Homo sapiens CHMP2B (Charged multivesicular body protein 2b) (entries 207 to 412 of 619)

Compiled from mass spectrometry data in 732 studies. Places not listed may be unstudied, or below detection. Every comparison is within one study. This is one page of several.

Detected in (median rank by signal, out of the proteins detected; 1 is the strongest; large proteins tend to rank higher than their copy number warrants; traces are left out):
  honeycomb cyst airway — rank 2000 of 3500 (1 study)
  HPNE cells — rank 2300 of 4900 (1 study)
  RERF-LC-KJ cells — rank 1900 of 3300 (1 study)
  22Rv1 cells — rank 2400 of 5200 (5 studies, 790 to 4400)
  soleus muscle — rank 2300 of 4700 (2 studies, 1800 to 2800)
  HFFF-TERT fibroblasts (Homo sapiens with Vaccinia virus) — rank 2800 of 6900 (2 studies, 1700 to 3900)
  BJ-5ta cells — rank 2700 of 6400 (1 study)
  infrarenal aorta — rank 1600 of 2300 (1 study)
  CHME3 cells — rank 2100 of 3800 (1 study)
  RCC4 cells — rank 2700 of 6300 (1 study)
  ECRF24 cells — rank 1900 of 3300 (1 study)
  VCaP cells — rank 2700 of 6300 (2 studies, 2500 to 2800)
  HMy2.C1R cells — rank 3000 of 7700 (1 study)
  iPSC-derived dopaminergic neurons — rank 3200 of 8800 (1 study)
  HCT116 cells — rank 2600 of 6000 (21 studies, middle half 1900 to 3200)
  AMO-1 cells — rank 2100 of 3900 (2 studies, 720 to 3500)
  exocrine pancreas parenchyma — rank 1700 of 2500 (1 study)
  urothelial cells (Homo sapiens with BK polyomavirus) — rank 2900 of 7500 (1 study)
  RPE1 cells — rank 2300 of 4600 (3 studies, 1700 to 3000)
  myoblasts (Homo sapiens with Zika virus) — rank 1900 of 3300 (1 study)
  THP-1 macrophages (Homo sapiens with Vaccinia virus) — rank 2900 of 7200 (1 study)
  brainstem — rank 2200 of 4000 (1 study)
  MCF10A cells — rank 2900 of 7200 (5 studies, 2100 to 3900)
  brain organoids (Homo sapiens with Oropouche virus) — rank 2500 of 5200 (1 study)
  ARPE-19 cells — rank 2800 of 6600 (2 studies, 2500 to 3000)
  KCNR cells — rank 3200 of 8700 (1 study)
  liver metastasis — rank 2900 of 7000 (1 study)
  TIG-3 cells — rank 2800 of 6700 (1 study)
  iPSC-derived astrocytes — rank 2900 of 6900 (3 studies, 2300 to 3300)
  Jurkat cells — rank 2800 of 6700 (12 studies, middle half 2400 to 3400)
  SKOV3-IP1 cells — rank 2700 of 6300 (1 study)
  HCC1937 cells — rank 2200 of 4100 (1 study)
  SK-N-SH cells (Homo sapiens with Severe acute respiratory syndrome coronavirus 2) — rank 2400 of 4600 (1 study)
  H460 cells — rank 2800 of 6500 (1 study)
  kidney tubulointerstitium — rank 2900 of 6800 (1 study)
  iPSC-derived astrocytes (Homo sapiens with JC polyomavirus) — rank 3000 of 7600 (1 study)
  OE19 cells — rank 2000 of 3200 (1 study)
  small airway — rank 1800 of 2600 (1 study)
  iPSC-derived cardiomyocyte differentiation culture — rank 2300 of 4400 (1 study)
  SET-2 cells — rank 2700 of 5900 (1 study)
  NCI-H2030 cells — rank 2800 of 6200 (1 study)
  MDA-MB-415 cells — rank 2200 of 4000 (1 study)
  astrocytes — rank 2400 of 4800 (2 studies, 1700 to 3200)
  kidney — rank 2400 of 4500 (1 study)
  ovarian clear cell carcinoma cells — rank 2800 of 6100 (1 study)
  HT-1080 cells — rank 2900 of 6600 (4 studies, 2300 to 4900)
  aortic endothelial cells — rank 2800 of 6100 (2 studies, 2200 to 3400)
  NALM-6 cells — rank 3200 of 8100 (1 study)
  low-grade serous ovarian carcinoma cell lines — rank 2600 of 5500 (1 study)
  KG-1a cells — rank 2800 of 6000 (1 study)
  pancreatic stroma — rank 2600 of 5300 (1 study)
  cortical organoids — rank 2500 of 4900 (2 studies, 1900 to 3100)
  U937 cells — rank 2800 of 6100 (4 studies, 2400 to 3300)
  head and neck squamous cell carcinoma tumor — rank 3500 of 9200 (1 study)
  metastatic pancreatic ductal adenocarcinoma tumor — rank 3000 of 7000 (1 study)
  JSQ-3 cells — rank 2100 of 3300 (1 study)
  lung — rank 3100 of 7300 (4 studies, 1700 to 3900)
  SK-MEL-28 cells — rank 3800 of 11000 (1 study)
  endothelial colony forming cells — rank 3300 of 8300 (1 study)
  colon submucosa/wall — rank 2000 of 3000 (1 study)
  A549 cells (Homo sapiens with Human adenovirus C serotype 5) — rank 2700 of 5600 (1 study)
  left ventricle — rank 2600 of 5000 (3 studies, 2500 to 2700)
  A375R cells — rank 2800 of 5600 (1 study)
  coronary artery smooth muscle cells — rank 2200 of 3600 (2 studies, 2000 to 2400)
  temporal cortex — rank 2600 of 4800 (2 studies, 2400 to 2700)
  brain endothelial cells — rank 3400 of 8500 (1 study)
  EA.hy926 cells — rank 3300 of 7900 (2 studies, 2600 to 4000)
  SUM159PT cells — rank 3000 of 6400 (3 studies, 2000 to 3300)
  T cells — rank 2500 of 4600 (2 studies, 1900 to 3100)
  double-positive cells — rank 2800 of 5800 (1 study)
  iPSC-derived cardiomyocytes — rank 3400 of 8500 (2 studies, 2500 to 4300)
  JHOC-5 cells — rank 3100 of 6900 (2 studies, 2300 to 3900)
  ovarian tumor — rank 3400 of 8100 (2 studies, 2900 to 3800)
  pancreatic neuroendocrine neoplasm — rank 3100 of 7000 (1 study)
  iPSC-derived macrophages — rank 2700 of 5300 (3 studies, 2200 to 3800)
  BT-474 cells — rank 2900 of 5800 (4 studies, 2200 to 3400)
  platelets — rank 2200 of 3500 (3 studies, 1200 to 2400)
  gingival fibroblasts (Homo sapiens with Human alphaherpesvirus 1) — rank 2700 of 5200 (1 study)
  glioblastoma cells — rank 3200 of 7200 (3 studies, 1900 to 3500)
  monocytes — rank 2200 of 3400 (2 studies, 1800 to 2600)
  MIA PaCa-2 cells — rank 3100 of 6800 (5 studies, 2000 to 4700)
  liver endothelial cells — rank 3500 of 8400 (1 study)
  PSN1 cells — rank 3600 of 8900 (1 study)
  leukemic stem/progenitor cells — rank 3400 of 7800 (1 study)
  OVCAR-8 cells — rank 3000 of 6300 (2 studies, 3000 to 3100)
  HCT-15 cells — rank 2900 of 5900 (2 studies, 2300 to 3500)
  BT-20 cells — rank 3400 of 8100 (1 study)
  cholangiocytes — rank 3300 of 7500 (1 study)
  lymphoma cell lines — rank 3700 of 9100 (1 study)
  thoracic aorta — rank 3200 of 6800 (1 study)
  neural progenitor cells — rank 3300 of 7300 (3 studies, 2400 to 3800)
  LM2 cells — rank 3300 of 7400 (1 study)
  aortic valve — rank 2400 of 3800 (1 study)
  THP-1 cells — rank 3100 of 6300 (4 studies, 2800 to 4500)
  MAST109 cells — rank 3600 of 8700 (1 study)
  neurons — rank 2900 of 5800 (1 study)
  A375 cells — rank 3100 of 6200 (9 studies, middle half 2300 to 3100)
  OECM-1 cells — rank 3200 of 6700 (1 study)
  fibroblasts (Homo sapiens with human cytomegalovirus) — rank 3200 of 6600 (1 study)
  mobilized peripheral blood CD34+ cells — rank 3600 of 8300 (1 study)
  lung endothelial cells — rank 3600 of 8500 (1 study)
  imBMEP-A cells — rank 2300 of 3500 (1 study)
  H1299 cells — rank 3400 of 7500 (2 studies, 2600 to 4200)
  kidney endothelial cells — rank 3600 of 8500 (1 study)
  Hs 578T cells — rank 3000 of 5600 (2 studies, 2900 to 3000)
  QBI-293 cells — rank 3300 of 7000 (1 study)
  hepatocytes — rank 2600 of 4500 (1 study)
  A673 cells — rank 3100 of 6300 (1 study)
  left atrium — rank 2900 of 5300 (1 study)
  primary hepatocytes — rank 2900 of 5400 (2 studies, 2700 to 3200)
  bone marrow mesenchymal stromal cells — rank 3000 of 5800 (1 study)
  valve interstitial cells — rank 3500 of 7600 (1 study)
  blood outgrowth endothelial cells — rank 3600 of 8300 (1 study)
  skin fibroblasts — rank 2600 of 4300 (4 studies, 1100 to 4200)
  PANC-1 cells — rank 3400 of 7200 (4 studies, 1300 to 4000)
  OPM-2 cells — rank 3600 of 8100 (1 study)
  THP-1 macrophages — rank 3000 of 5500 (3 studies, 890 to 3700)
  OV81.2 cells — rank 3400 of 7200 (1 study)
  CD34+ hematopoietic stem/progenitor cells — rank 3400 of 7000 (1 study)
  cardiac endothelial cells — rank 3700 of 8400 (1 study)
  SK-MEL-239 cells — rank 2800 of 4700 (1 study)
  aortic smooth muscle cells — rank 3000 of 5300 (1 study)
  myocardium — rank 3200 of 6000 (1 study)
  Mast97 cells — rank 3900 of 8700 (1 study)
  SK-OV-3 cells — rank 2900 of 4800 (3 studies, 1700 to 3000)
  articular chondrocytes — rank 3500 of 7200 (1 study)
  urothelial tumoroids — rank 2600 of 3800 (1 study)
  Huh7 cells (Homo sapiens with SARS coronavirus) — rank 3300 of 6500 (1 study)
  heart — rank 2700 of 4300 (2 studies, 2600 to 2900)
  cancer cell lines — rank 3500 of 6900 (2 studies, 2500 to 4400)
  K029A cells — rank 3400 of 6600 (1 study)
  1BR3-hTERT cells — rank 3600 of 7400 (1 study)
  NCI-H292 cells — rank 3200 of 6000 (1 study)
  HaCaT cells — rank 3800 of 8400 (3 studies, 1900 to 4500)
  urothelial tumor cells — rank 2600 of 3700 (1 study)
  HepG2 cells — rank 3600 of 7300 (11 studies, middle half 2800 to 4300)
  K562 cells — rank 3500 of 7000 (14 studies, middle half 3300 to 4600)
  PL-21 cells — rank 3200 of 5700 (1 study)
  JJN-3 cells — rank 3900 of 8400 (1 study)
  iPSC-derived neuronal cells — rank 3700 of 7600 (1 study)
  cervical squamous cell carcinoma cells — rank 3400 of 6300 (1 study)
  MDA-MB-231-LM2 cells — rank 3200 of 5600 (1 study)
  astrocytes (Homo sapiens with Severe acute respiratory syndrome coronavirus 2) — rank 3200 of 5600 (1 study)
  MDA-MB-468 cells — rank 3500 of 6700 (3 studies, 2600 to 5100)
  hippocampus — rank 2700 of 4100 (1 study)
  interventricular septum — rank 3100 of 5400 (1 study)
  iPSC-derived retinal pigment epithelium — rank 3700 of 7600 (1 study)
  RS4;11 cells — rank 3300 of 5800 (1 study)
  cerebral cortex — rank 3400 of 6200 (2 studies, 2400 to 4400)
  kidney cortex — rank 3400 of 6200 (1 study)
  medulloblastoma — rank 3900 of 8200 (1 study)
  CaOV3 cells — rank 3100 of 5000 (1 study)
  SNU-423 cells — rank 3500 of 6600 (1 study)
  coronary artery endothelial cells — rank 3000 of 4800 (2 studies, 2600 to 3300)
  dermal microvascular endothelial cells — rank 3500 of 6700 (2 studies, 2800 to 4300)
  RC-K8 cells — rank 3800 of 7800 (1 study)
  medulloblastoma tumor — rank 3900 of 8300 (1 study)
  A549 cells (Homo sapiens with Influenza B virus) — rank 3200 of 5300 (1 study)
  SH-SY5Y cells — rank 4100 of 9000 (6 studies, 2700 to 4700)
  iPSC-derived microglia — rank 3600 of 6700 (2 studies, 2500 to 4600)
  colon mucosa — rank 2800 of 4200 (1 study)
  LP-1 cells — rank 4000 of 8100 (1 study)
  SKM-1 cells — rank 3400 of 6000 (1 study)
  KG-1 cells — rank 3400 of 6000 (1 study)
  synovial membrane — rank 3700 of 7000 (1 study)
  Ramos cells — rank 3600 of 6600 (3 studies, 2000 to 3800)
  oral squamous cell carcinoma — rank 3000 of 4600 (1 study)
  Mono-Mac-6 cells — rank 3400 of 6000 (1 study)
  LS1034 cells — rank 3900 of 7900 (1 study)
  MEG-01 cells — rank 3800 of 7300 (2 studies, 2900 to 4600)
  proximal tubular epithelial cells — rank 3500 of 6400 (1 study)
  MV4-11 cells — rank 3800 of 7400 (1 study)
  SIG-M5 cells — rank 3400 of 5800 (1 study)
  induced neurons — rank 3900 of 7600 (3 studies, 2600 to 4800)
  astrocytes (Homo sapiens with Human immunodeficiency virus 1 with Severe acute respiratory syndrome coronavirus 2) — rank 3300 of 5600 (1 study)
  white matter — rank 3200 of 5200 (2 studies, 2100 to 4400)
  SK-N-BE(2) cells — rank 3900 of 7600 (1 study)
  brain microvascular endothelial cells — rank 3300 of 5300 (3 studies, 3100 to 4500)
  VL-17A cells — rank 3600 of 6100 (1 study)
  RPMI-8226 cells — rank 3600 of 6200 (2 studies, 2100 to 5000)
  cultured cancer cells — rank 4200 of 8300 (1 study)
  HUVEC-CS cells — rank 3500 of 5900 (1 study)
  Kasumi-1 cells — rank 3500 of 5900 (1 study)
  HL-60 cells — rank 3400 of 5600 (2 studies, 3100 to 3700)
  differentiated neural progenitor cells — rank 3500 of 5900 (1 study)
  U2OS cells — rank 3800 of 6700 (11 studies, middle half 3100 to 4300)
  CD4+ CAR-T cells — rank 3300 of 5100 (1 study)
  UM-UC-3 cells — rank 3300 of 5200 (1 study)
  MM6 cells — rank 3600 of 5900 (1 study)
  LM3 cells — rank 3400 of 5300 (1 study)
  liver spheroids — rank 3600 of 5900 (1 study)
  UT-7 cells — rank 3600 of 5900 (1 study)
  iPSC-derived neurons — rank 4000 of 7500 (2 studies, 3200 to 4900)
  ERα-CALUX cells — rank 3200 of 4700 (1 study)
  LNCaP cells — rank 3800 of 6700 (3 studies, 2600 to 4200)
  tonsil — rank 3300 of 5000 (1 study)
  cultured adipocytes — rank 3700 of 6000 (1 study)
  ML-2 cells — rank 3600 of 5800 (1 study)
  LS180 cells — rank 5000 of 11000 (1 study)
  PNT1A cells — rank 3500 of 5300 (1 study)
  OCI-AML2 cells — rank 3800 of 6100 (1 study)
  SD-1 cells — rank 3600 of 5700 (1 study)
  OCI-AML5 cells — rank 3700 of 5900 (1 study)
  AML cells — rank 4000 of 6600 (1 study)
  colon cancer cells — rank 3800 of 6100 (1 study)
  Ewing sarcoma xenograft tumors (Homo sapiens with Mus musculus) — rank 3600 of 5600 (1 study)